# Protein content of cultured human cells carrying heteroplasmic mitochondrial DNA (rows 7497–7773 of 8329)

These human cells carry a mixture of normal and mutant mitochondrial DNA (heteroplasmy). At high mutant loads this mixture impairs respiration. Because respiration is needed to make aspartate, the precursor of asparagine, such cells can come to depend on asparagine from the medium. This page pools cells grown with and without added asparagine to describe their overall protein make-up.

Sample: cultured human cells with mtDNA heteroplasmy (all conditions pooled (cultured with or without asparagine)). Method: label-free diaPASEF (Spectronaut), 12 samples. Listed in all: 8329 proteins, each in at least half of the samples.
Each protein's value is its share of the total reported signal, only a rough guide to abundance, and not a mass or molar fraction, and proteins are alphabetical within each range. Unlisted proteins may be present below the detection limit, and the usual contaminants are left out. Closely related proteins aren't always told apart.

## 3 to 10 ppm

| gene | protein id |
| --- | --- |
| A8K818 | A8K818 |
| ACTC1 | A0A173GMX0 |
| ADAMTS7 | Q9UKP4 |
| ADAMTSL3 | P82987 |
| AFAP1L2 | Q8N4X5 |
| AFF1 | P51825 |
| AFTPH | Q6ULP2 |
| AGGF1 | Q8N302 |
| ALKBH7 | Q9BT30 |
| AMOTL1 | Q8IY63 |
| ANKRD16 | Q6P6B7 |
| AREL1 | O15033 |
| ARHGAP11A | Q6P4F7 |
| ARHGAP12 | Q8IWW6 |
| ARHGAP24 | Q8N264 |
| ARHGAP32 | A7KAX9 |
| ARL14EP | Q8N8R7 |
| ARV1 | Q9H2C2 |
| ASB1 | Q9Y576 |
| ATAD2B | Q9ULI0 |
| ATP5F1E/ATP5F1EP2 | P56381 |
| AURKA | O14965 |
| B4GALT4 | O60513 |
| B7Z388 | B7Z388 |
| B9D1 | Q9UPM9 |
| BCAS3 | Q9H6U6 |
| BOC | Q9BWV1 |
| BUB1B | O60566 |
| C1orf226 | A1L170 |
| C1QTNF5 | Q9BXJ0 |
| C9orf40 | Q8IXQ3 |
| CAMK1D | Q8IU85 |
| CASP7 | P55210 |
| CBR4 | Q8N4T8 |
| CBX2 | Q14781 |
| CCP110 | O43303 |
| CCSER2 | Q9H7U1 |
| CDC20 | Q12834 |
| CDC37L1 | Q7L3B6 |
| CENPE | Q02224 |
| CENPP | Q6IPU0 |
| CEP120 | Q8N960 |
| CEP290 | O15078 |
| CES2 | O00748 |
| CHEK1 | O14757 |
| CHMP4C | Q96CF2 |
| CLOCK | O15516 |
| CMIP | Q8IY22 |
| CPEB2 | Q7Z5Q1 |
| CPT1C | Q8TCG5 |
| CSPP1 | A0A6Q8PF61 |
| CTAGE5 | Q05BM1 |
| CYBA | P13498 |
| DENND4B | O75064 |
| DESI1 | Q6ICB0 |
| DGKQ | P52824 |
| DNAJB9 | Q9UBS3 |
| DOT1L | Q8TEK3 |
| DTWD1 | Q8N5C7 |
| DUS1L | Q6P1R4 |
| DVL3 | Q92997 |
| DYNC2LI1 | Q8TCX1 |
| E2F3 | O00716 |
| ECD | O95905 |
| EFCAB14 | O75071 |
| ELAPOR2 | A8MWY0 |
| ENGASE | Q8NFI3 |
| ESPL1 | Q14674 |
| ETV3 | P41162 |
| FAM193B | Q96PV7 |
| FAM89B | Q8N5H3 |
| FAR2 | Q96K12 |
| FBXL15 | Q9H469 |
| FBXL17 | Q9UF56 |
| FBXO30 | Q8TB52 |
| FCSK | Q8N0W3 |
| FHIP1A | Q05DH4 |
| FLJ20643 | A0A024QZE9 |
| FLRT3 | Q9NZU0 |
| FNBP1 | Q96RU3 |
| FNDC1 | Q4ZHG4 |
| FOXF2 | Q12947 |
| GJC1 | P36383 |
| GLIS2 | Q9BZE0 |
| GLMP | Q8WWB7 |
| GMCL1 | Q96IK5 |
| GPATCH2 | Q9NW75 |
| GPRIN1 | Q7Z2K8 |
| GSTM4 | Q03013 |
| H2AC4/H2AC25 | P04908 |
| HDAC4 | P56524 |
| HDHD2 | Q9H0R4 |
| HEXIM2 | Q96MH2 |
| HFE | F8W7W8 |
| HOOK1 | Q9UJC3 |
| HPS5 | Q9UPZ3 |
| ICE2 | Q659A1 |
| IFNGR1 | P15260 |
| ING4 | Q9UNL4 |
| INO80B | Q9C086 |
| INO80D | Q53TQ3 |
| INSIG2 | Q9Y5U4 |
| IQCB1 | Q15051 |
| IRS1 | P35568 |
| KCTD16 | Q68DU8 |
| KIF7 | Q2M1P5 |
| KLHDC3 | Q9BQ90 |
| KLHL24 | Q6TFL4 |
| KLHL36 | Q8N4N3 |
| KMT5C | Q86Y97 |
| LAGE3 | Q14657 |
| LMTK2 | Q8IWU2 |
| LRRC15 | Q8TF66 |
| MAF1 | Q9H063 |
| MAGED4 | Q96JG8 |
| MAGI2 | Q86UL8 |
| MAP3K6 | O95382 |
| MAP6D1 | Q9H9H5 |
| MAPKBP1 | O60336 |
| MARK1 | Q9P0L2 |
| MBD4 | O95243 |
| MFSD9 | Q8NBP5 |
| MGAT5 | Q09328 |
| MMP24OS | A0A0U1RRL7 |
| MMS22L | Q6ZRQ5 |
| MOB2 | Q70IA6 |
| MPLKIP | Q8TAP9 |
| MPPE1 | Q53F39 |
| MREG | Q8N565 |
| MRTFA | Q969V6 |
| MRTFB | Q9ULH7 |
| MST024 | Q8WYI2 |
| MTCL2 | O94964 |
| MUL1 | Q969V5 |
| NBEAL2 | Q6ZNJ1 |
| NDFIP2 | A0A8V8TQN2 |
| NDST2 | P52849 |
| NEMP2 | A6NFY4 |
| NFATC4 | Q14934 |
| NFKBIL1 | Q9UBC1 |
| NIPAL4 | Q0D2K0 |
| NRIP1 | P48552 |
| O15302 | O15302 |
| ORC1 | Q13415 |
| PAAT | Q9H8K7 |
| PABIR1 | Q96E09 |
| PANK2 | Q9BZ23 |
| PCDH9 | Q9HC56 |
| PCDHGA7 | Q9Y5G6 |
| PEG10 | Q86TG7 |
| PGK2 | P07205 |
| PHC1 | P78364 |
| PHF20 | Q9BVI0 |
| PHKA1 | P46020 |
| PHLDA2 | Q53GA4 |
| PIGB | Q92521 |
| PIK3CB | P42338 |
| PIMREG | Q9BSJ6 |
| PKMYT1 | Q99640 |
| PLEKHF2 | Q9H8W4 |
| POLR1H | Q9P1U0 |
| PPP1R11 | O60927 |
| PPP1R15B | Q5SWA1 |
| PPP2R5C | Q13362 |
| PRELID3B | Q9Y3B1 |
| PRMT7 | Q9NVM4 |
| PROSER1 | Q86XN7 |
| PTOV1 | Q86YD1 |
| PTPRS | Q13332 |
| PXMP4 | Q9Y6I8 |
| R3HCC1L | Q7Z5L2 |
| RAB39B | Q96DA2 |
| RABEPK | Q7Z6M1 |
| RAD51C | O43502 |
| RBBP9 | O75884 |
| RBL1 | P28749 |
| RBL2 | Q08999 |
| RC3H2 | Q9HBD1 |
| RECQL4 | O94761 |
| RELT | Q969Z4 |
| RFXANK | O14593 |
| RFXAP | O00287 |
| RGS19 | P49795 |
| RHOF | Q9HBH0 |
| RLIG1 | Q8N999 |
| ROMO1 | P60602 |
| RPAP1 | Q9BWH6 |
| RPL37 | P61927 |
| RPS6KC1 | Q96S38 |
| RREB1 | Q92766 |
| RSAD1 | Q9HA92 |
| RTL8C | A6ZKI3 |
| RTN4R | Q9BZR6 |
| SCN5A | Q14524 |
| SEPHS2 | Q99611 |
| SETD1B | Q9UPS6 |
| SH2B1 | Q9NRF2 |
| SH3GL3 | Q99963 |
| SH3PXD2A | Q5TCZ1 |
| SHB | Q15464 |
| SIK3 | Q9Y2K2 |
| SINHCAF | Q9NP50 |
| SLBP | Q14493 |
| SLC19A1 | P41440 |
| SLC25A38 | Q96DW6 |
| SLC35F3 | Q8IY50 |
| SLC4A8 | Q2Y0W8 |
| SLC8A1 | P32418 |
| SLC9A9 | Q8IVB4 |
| SMAD5 | Q99717 |
| SMDT1 | Q9H4I9 |
| SNX11 | Q9Y5W9 |
| SNX16 | P57768 |
| SP1 | P08047 |
| SPINT2 | O43291 |
| SPRED2 | Q7Z698 |
| SREK1IP1 | Q8N9Q2 |
| SS18L1 | O75177 |
| SSPN | Q14714 |
| STRADB | Q9C0K7 |
| TAB3 | Q8N5C8 |
| TANK | Q92844 |
| TASP1 | Q9H6P5 |
| TBC1D1 | Q86TI0 |
| TBL1X | O60907 |
| TCF7L2 | A0A0D9SGH8 |
| TMEM177 | Q53S58 |
| TMEM39A | Q9NV64 |
| TMTC2 | Q8N394 |
| TNFAIP1 | Q13829 |
| TNFRSF1A | P19438 |
| TNRC6C | Q9HCJ0 |
| TRAF1 | Q13077 |
| TRAF3 | Q13114 |
| TRAK2 | O60296 |
| TRDN | Q13061 |
| TRIM36 | Q9NQ86 |
| TRIM46 | Q7Z4K8 |
| TRPC1 | P48995 |
| TSPAN9 | O75954 |
| TSR3 | Q9UJK0 |
| TTC3 | P53804 |
| TTL | Q8NG68 |
| TUBGCP5 | Q96RT8 |
| TUT4 | Q5TAX3 |
| UBE2F | Q969M7 |
| UBE2T | Q9NPD8 |
| UBN1 | Q9NPG3 |
| USP33 | Q8TEY7 |
| USP38 | Q8NB14 |
| USP6NL | Q92738 |
| WDFY2 | Q96P53 |
| WDR24 | Q96S15 |
| WDR25 | Q64LD2 |
| WDR76 | Q9H967 |
| WDSUB1 | Q8N9V3 |
| YIPF1 | Q9Y548 |
| ZBTB11 | O95625 |
| ZCCHC7 | Q8N3Z6 |
| ZDHHC15 | Q96MV8 |
| ZDHHC2 | Q9UIJ5 |
| ZDHHC21 | Q8IVQ6 |
| ZFP36L2 | P47974 |
| ZFP64 | Q9NTW7 |
| ZFX | P17010 |
| ZFYVE19 | Q96K21 |
| ZFYVE9 | O95405 |
| ZMIZ2 | Q8NF64 |
| ZNF317 | Q96PQ6 |
| ZNF358 | Q9NW07 |
| ZNF395 | Q9H8N7 |
| ZNF445 | P59923 |
| ZNF483 | Q8TF39 |
| ZNF503 | Q96F45 |
| ZNF532 | Q9HCE3 |
| ZNF689 | Q96CS4 |
| ZSWIM9 | Q86XI8 |